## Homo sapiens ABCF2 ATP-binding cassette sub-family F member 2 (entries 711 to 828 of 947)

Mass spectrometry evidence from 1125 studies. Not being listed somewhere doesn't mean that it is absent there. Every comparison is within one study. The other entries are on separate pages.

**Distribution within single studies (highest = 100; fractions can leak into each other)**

* BT-20 cells 100, CAL-51 cells 81, HCC1143 cells 72, SUM149PT cells 69, down to HCC1419 cells 54
* MDA-MB-231 cells 100, BT-549 cells 98, HCC2157 cells 93, MDA-MB-468 cells 77, down to SUM185PE cells 48
* liver sinusoidal endothelial cells 100, hepatic stellate cells 46, Kupffer cells 18, hepatocytes 6
* HT-29 cells 100, RKO cells 97, induced pluripotent stem cells 45
* KOPN-8 cells cell surface 100, EBV B lymphoblastoid cells cell surface 73, BV-173 cells cell surface 53, BEL-1 cells cell surface 51, down to SUP-B15 cells cell surface 26
* OCI-AML5 cells 100, SD-1 cells 99, KG-1 cells 97, SIG-M5 cells 91, down to SET-2 cells 26
* SK-MEL-3 cells 100, G-361 cells 96, SH-4 cells 84, RPMI-7951 cells 56, down to A375 cells 47
* SU.86.86 cells 100, KYSE-270 cells 65, COR-L24 cells 54, TT cells 46
* PNT2 cells membranes 100, SK-BR-3 cells membranes 63
* MKN cells 100, HFE cells 34, NUGC cells 15
* HEK293T cells 100, SK-N-AS cells 83, Jurkat cells 53, CAL-33 cells 47
* HEK293T cells 100, HCT116 cells 84, RPE1 cells 65, U2OS cells 31
* PLC/PRF/5 cells 100, PH5CH hepatocytes 95, HuH-1 cells 84, HuH-6 cells 71, down to HepG2 cells 34
* K562 cells 100, NCI-H2030 cells 83, BLM cells 70, NCI-H1975 cells 69, down to LPS141 cells 36
* PANC-1 cells 100, SW1990 cells 96, Panc 10.05 cells 87, MIA PaCa-2 cells 74, down to HPAC cells 50
* PLC/PRF/5 cells 100, PH5CH cells 95, PH5CH-LTm cells 93, PH5CM-LTb1 cells 86, down to HepG2 cells 34
* GIN31 cells 100, GIN28 cells 45, GIN8 cells 36, astrocytes 32
* GIN31 cells membranes 100, GIN8 cells membranes 43, GIN28 cells membranes 35, astrocytes membranes 27
* ES-2 cells 100, OVSAHO cells 79, CaOV3 cells 69, IGROV1 cells 61, down to SK-OV-3 cells 33
* K562 cells 100, MOLM-16 cells 69, NOMO-1 cells 28
* fractions of HEK293T cells: whole 100, microsomes 62, REEP5-positive ER membrane vesicles 46
* fractions of MDA-MB-231 cells: blebbisomes 100, small extracellular vesicles 93, motile vesicles 80, large extracellular vesicles 38

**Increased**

* 22Rv1 prostate cancer cells vs benign RWPE-1 cells, both in MEM [human 22Rv1 prostate cancer cells vs human RWPE-1 benign prostate epithelial cells]: 1.6-fold (n=3)
* CR-1-31-B (10 nM, 36 h) vs DMSO [human A375 melanoma cells]: 1.5-fold (n=4)
* CR-1-31-B (10 nM, 36 h) vs DMSO [BRAF-inhibitor-resistant human A375R melanoma cells selected with PLX4032]: 1.6-fold (n=4)
* EBV infection (2 days) vs uninfected [primary B cells isolated from human peripheral blood and cultured]: 2.8-fold (n=3)
* EBV infection (4 days) vs uninfected [primary B cells isolated from human peripheral blood and cultured]: 2.3-fold (n=3)
* EBV infection (7 days) vs uninfected [primary B cells isolated from human peripheral blood and cultured]: 2.2-fold (n=3)
* EBV infection (14 days) vs uninfected [primary B cells isolated from human peripheral blood and cultured]: 1.9-fold (n=3)
* EBV infection (28 days) vs uninfected [primary B cells isolated from human peripheral blood and cultured]: 1.7-fold (n=3)
* triple-negative breast tumor vs matched adjacent non-tumor tissue [surgically resected breast tissue from patients with triple-negative breast cancer]: 1.8-fold (n=9)
* TNFa-mix vs untreated [human Caco-2 cells]: 2-fold (n=6)
* SARS-CoV-2 infection (24 h) vs mock [human Calu-3 cells]: 1.3-fold (n=3)
* anti-CD3/CD28 activation with IL-2 (24 h) vs unstimulated [human CD8+ T cells isolated from peripheral blood]: 5-fold (n=3)
* 48 h after BCR stimulation vs before stimulation [primary chronic lymphocytic leukemia B cells from peripheral blood of patients, cultured ex vivo]: 4.1-fold (n=6)
* 96 h after BCR stimulation vs before stimulation [primary chronic lymphocytic leukemia B cells from peripheral blood of patients, cultured ex vivo]: 3.7-fold (n=6)
* colorectal cancer tumor vs adjacent normal tissue [colon tissue from colorectal cancer patients]: 2-fold (n=45)
* toxic epidermal necrolysis vs healthy skin [pan-cytokeratin-positive keratinocytes laser-microdissected from FFPE skin biopsies of people]: 1.9-fold (n=5)
* Barrett's esophagus vs normal esophagus [esophageal biopsies from humans]: 2.2-fold (n=5)
* BRG1 knockout after 8 months vs early time point [human HCT116 colorectal cancer cells]: 1.3-fold (n=2)
* CSC-enriched spheroids in serum-free 3D culture vs adherent parental cells in serum-containing medium [human HCT116 colorectal cancer cells]: 2.4-fold (n=3)
* lesional vs non-lesional skin of psoriasis patients [laser-microdissected inner epidermis (excluding stratum corneum) of human skin biopsies]: 1.7-fold (n=8)
* lesional psoriasis skin vs healthy control skin [laser-microdissected inner epidermis (excluding stratum corneum) of human skin biopsies]: 1.9-fold (n=8)
* TNFα and IL-1β stimulation (14 days) vs unstimulated [small extracellular vesicles from the supernatant of human iPSC-derived astrocytes]: 1.5-fold (n=5)
* passage 0 vs day 17 of differentiation [human induced pluripotent stem cells differentiated into keratinocytes in culture]: 1.6-fold (n=5)
* pitavastatin plus GGPP vs pitavastatin alone, in BRAF-inhibitor resistant cells [human K029A melanoma cells]: 1.4-fold (n=3)
* hepatocellular carcinoma tumor vs adjacent non-tumor tissue [liver tissue from patients with hepatocellular carcinoma]: 4.4-fold (n=124)
* hepatocellular carcinoma tumor vs matched adjacent non-tumor tissue [liver tissue of hepatocellular carcinoma patients]: 3.2-fold (n=8)
* lymphocyte-rich hepatocellular carcinoma vs adjacent normal tissue [formalin-fixed paraffin-embedded liver tissue from patients with hepatocellular carcinoma]: 3.7-fold (n=13)
* LNCaP prostate cancer cells vs benign RWPE-1 cells, both in MEM [human LNCaP prostate cancer cells vs human RWPE-1 benign prostate epithelial cells]: 1.8-fold (n=3)
* stimulation (anti-CD3/CD28, IL-12, IL-18, 18 h) vs IL-2 only [IL-2 expanded human MAIT cells isolated from blood and cultured]: 1.9-fold (n=4)
* actinomycin D (18 h) vs untreated [human MDA-MB-231 breast cancer cells]: 1.6-fold (n=5)
* CPYPP (10 µM, 24 h) vs untreated [human MDA-MB-435 cells]: 2-fold (n=2)
* PC3 prostate cancer cells vs benign RWPE-1 cells, both in MEM [human PC3 prostate cancer cells vs human RWPE-1 benign prostate epithelial cells]: 2.7-fold (n=3)
* STAU1 knockdown vs control [human RD embryonal rhabdomyosarcoma cells]: 1.7-fold (n=3)
* 12 h after enzymatic dissociation vs undissociated monolayer [human induced pluripotent stem cell-derived retinal pigment epithelium monolayers]: 1.7-fold (n=3)
* 48 h after enzymatic dissociation vs undissociated monolayer [human induced pluripotent stem cell-derived retinal pigment epithelium monolayers]: 1.7-fold (n=3)
* palbociclib alone (enlarged) vs palbociclib plus Torin1 for 6 days [human RPE1 cells arrested in G1 with palbociclib]: 1.3-fold (n=3)
* 2 days after wounding vs 1 day after wounding [full-thickness skin biopsies from leg wounds of healthy older adults]: 1.6-fold (n=14)
* 7 days after wounding vs 1 day after wounding [full-thickness skin biopsies from leg wounds of healthy older adults]: 1.5-fold (n=14)
* chronic vs acute stimulation at day 6 [in vitro stimulated primary human T cells]: 1.8-fold (n=3)
* TNF plus Smac mimetic plus IDN-6556 (7 h) vs untreated [culture supernatant of human U937 cells]: 2-fold (n=4)

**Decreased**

* 6 Gy irradiation (48 h) vs untreated, in PBRM1 knockout cells [human 1BR3-hTERT immortalized fibroblasts]: 1.5-fold (n=2)
* vemurafenib (24 h) vs untreated [human A375 melanoma cells]: 1.5-fold (n=3)
* gefitinib (48 h) vs untreated, both with control siRNA [human A431 epidermoid carcinoma cells]: 1.3-fold (n=3)
* 3D culture vs 2D adherent culture, control shGFP cells [human A673 Ewing sarcoma cells]: 1.3-fold (n=3)
* 24 h after induction vs uninduced, both DMSO vehicle [chromatin fraction of human BLaER1 cells]: 1.9-fold (n=3)
* TWS119 (7 µmol/L) vs DMSO [chronically stimulated human primary CD8+ T cells expanded in culture]: 2.5-fold (n=3)
* day 25 vs day 0 of differentiation [human cerebral organoids derived from stem cells]: 1.5-fold (n=4)
* day 43 vs day 0 of differentiation [human cerebral organoids derived from stem cells]: 1.5-fold (n=4)
* day 70 vs day 0 of differentiation [human cerebral organoids derived from stem cells]: 1.6-fold (n=4)
* day 120 vs day 0 of differentiation [human cerebral organoids derived from stem cells]: 1.6-fold (n=4)
* neurons vs neural progenitor cells [cortical neurons differentiated from human induced pluripotent stem cells vs neural progenitor cells differentiated from human induced pluripotent stem cells]: 1.7-fold (n=6)
* cortical organoids (IDMA medium) vs undifferentiated iPSCs [10-week cortical organoids differentiated from human induced pluripotent stem cells vs human induced pluripotent stem cells (UCLiOO017-A-1 line)]: 2.2-fold (n=3)
* cortical organoids (BrainPhys medium) vs undifferentiated iPSCs [10-week cortical organoids differentiated from human induced pluripotent stem cells vs human induced pluripotent stem cells (UCLiOO017-A-1 line)]: 3.1-fold (n=3)
* Torin vs DMSO [cultured human cells (FamC set)]: 1.5-fold (n=4)
* Torin vs DMSO [cultured human cells (FamB set)]: 1.3-fold (n=4)
* 14 days of differentiation (PBS) vs undifferentiated [human neural stem cells differentiated in culture for 14 days vs human neural stem cells in culture]: 1.9-fold (n=3)
* 60 days of differentiation vs undifferentiated stem cells [human neocortex-derived neuroepithelial stem cell cultures]: 2-fold (n=3)
* 90 days of differentiation vs undifferentiated stem cells [human neocortex-derived neuroepithelial stem cell cultures]: 1.9-fold (n=3)
* 120 days of differentiation vs undifferentiated stem cells [human neocortex-derived neuroepithelial stem cell cultures]: 1.9-fold (n=2)
* embryoid bodies vs iPSCs [embryoid bodies differentiated from human hi12 iPSCs vs human hi12 induced pluripotent stem cells]: 1.3-fold (n=3)
* embryoid body differentiation vs undifferentiated stem cells [embryoid bodies differentiated from human H9 embryonic stem cells vs human H9 embryonic stem cells]: 1.3-fold (n=3)
* miR-195-5p mimic vs negative control mimic [human HCT116 colorectal cancer cells]: 1.9-fold (n=3)
* miR-497-5p mimic vs negative control mimic [human HCT116 colorectal cancer cells]: 2.6-fold (n=3)
* MRPS27 knockout vs wild type [human HEK293 cells]: 2.4-fold (n=4)
* MRPS31 knockout vs wild type [human HEK293 cells]: 2.3-fold (n=4)
* chronic heat stress 39 °C for 4 days vs 37 °C, Hsp90β knockout [human HEK293T cells]: 1.5-fold (n=3)
* DMAC1 knockout vs wild type [human HEK293T cells]: 1.7-fold (n=3)
* NDUFA8 knockout vs wild type [human HEK293T cells]: 1.6-fold (n=3)
* 14 days on 3D PDMS scaffolds vs day 0 [CD34-positive hematopoietic stem cells from mobilized peripheral blood of healthy donors, expanded in vitro]: 1.7-fold (n=4)
* day 11 vs day 7 of culture [human hematopoietic stem cells cultured ex vivo]: 2.6-fold (n=4)
* day 12 of hepatogenic differentiation vs day 0 undifferentiated [human induced pluripotent stem cells undergoing hepatogenic differentiation]: 4.4-fold (n=4)
* sodium butyrate (0.5 mM, 5 days) vs undifferentiated [human HL-60 clone 15 cells]: 1.6-fold (n=4)
* Torin2 (24 h) vs DMSO [human HMC3 microglial cells]: 2.2-fold (n=3)
* miR-940 overexpression vs control pre-miR transfection [human HT-1080 fibrosarcoma cells]: 3.5-fold (n=4)
* PHD2 and GSTP1 double knockout vs control [human HT29 colorectal cancer cells]: 1.9-fold (n=3)
* ionizing radiation-induced senescence vs proliferating cells [human hTERT RPE-1 retinal pigment epithelial cells]: 1.7-fold (n=4)
* day 7 vs day 0 of differentiation [human imBMEP-A immortalized bone marrow erythroid progenitor cells]: 6.6-fold (n=8)
* DMAG-17 (3 days) vs untreated [proliferative early-passage human IMR90 lung fibroblasts]: 1.6-fold (n=3)
* induced hepatocytes vs iPSCs, both control [induced hepatocytes differentiated from human iPSCs in culture vs human induced pluripotent stem cells]: 2.9-fold (n=5)
* Ngn2-induced neurons (18 days) vs hiPSCs [human hiPSC-derived Ngn2-induced neurons vs human hiPSCs]: 2.2-fold (n=2)
* differentiation time point 10 vs time point 1 [human iPSC-derived NGN2-induced glutamatergic neurons]: 2.9-fold (n=2)
* day 1 vs day 0 of neuronal differentiation [H9 human embryonic stem cells differentiating into induced neurons by NGN2 induction]: 1.4-fold (n=2)
* day 2 vs day 0 of neuronal differentiation [H9 human embryonic stem cells differentiating into induced neurons by NGN2 induction]: 1.8-fold (n=2)
* day 4 vs day 0 of neuronal differentiation [H9 human embryonic stem cells differentiating into induced neurons by NGN2 induction]: 2.2-fold (n=2)
* day 6 vs day 0 of neuronal differentiation [H9 human embryonic stem cells differentiating into induced neurons by NGN2 induction]: 2.3-fold (n=2); this study has 3 more such comparisons
* 9 days of differentiation vs undifferentiated iPSCs [human iPSC-derived NGN2-induced glial-free excitatory neurons (igNeurons) differentiated from iPSCs]: 4.1-fold (n=3)
* day 40 neurons vs undifferentiated iPSCs [human iPSC-derived NGN2-induced glial-free excitatory neurons (igNeurons) differentiated from iPSCs]: 4.5-fold (n=3)
* day 7 of neuronal induction vs undifferentiated iPSCs [human iPSC-derived cells carrying doxycycline-inducible NGN2, cultured feeder-free]: 1.8-fold (n=3)
* day 14 of neuronal induction vs undifferentiated iPSCs [human iPSC-derived cells carrying doxycycline-inducible NGN2, cultured feeder-free]: 1.7-fold (n=3)
* iPSC 201B7 vs parental dermal fibroblasts [human induced pluripotent stem cells 201B7 vs human dermal fibroblasts HDF1388 in culture]: 1.9-fold (n=3)
* day 7 of neuronal differentiation vs undifferentiated iPSCs [human KOLF2.1J iPSCs differentiated into neurons in culture]: 2.5-fold (n=5)
* day 10 of neuronal differentiation vs undifferentiated iPSCs [human KOLF2.1J iPSCs differentiated into neurons in culture]: 2.9-fold (n=5)
* day 14 of neuronal differentiation vs undifferentiated iPSCs [human KOLF2.1J iPSCs differentiated into neurons in culture]: 3.5-fold (n=5)
* day 21 of neuronal differentiation vs undifferentiated iPSCs [human KOLF2.1J iPSCs differentiated into neurons in culture]: 3.8-fold (n=5)
* day 28 of neuronal differentiation vs undifferentiated iPSCs [human KOLF2.1J iPSCs differentiated into neurons in culture]: 4.3-fold (n=5)
* day 5 vs day 0 of doxycycline-induced NGN3 differentiation [human NGN3-inducible iPSC-derived neurons (NGN3m line) differentiated in culture]: 1.7-fold (n=3)